GYRB DNA gyrase subunit B, chloroplastic/mitochondrial, Oryza sativa

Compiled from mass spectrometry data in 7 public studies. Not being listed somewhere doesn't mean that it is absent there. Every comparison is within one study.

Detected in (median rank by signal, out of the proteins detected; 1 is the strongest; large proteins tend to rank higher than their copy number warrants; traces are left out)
* leaf [no. 1800 of 6200 (5 studies, 1000 to 3900)]
* leaf (Oryza sativa with Magnaporthe oryzae) [no. 1300 of 2300 (1 study)]
* seedling [no. 2300 of 4200 (1 study)]
* shoot (Oryza sativa with Rhizoctonia solani) [no. 2900 of 4300 (1 study)]
* shoot [no. 3000 of 4300 (1 study)]
* seed [no. 3800 of 6000 (1 study)]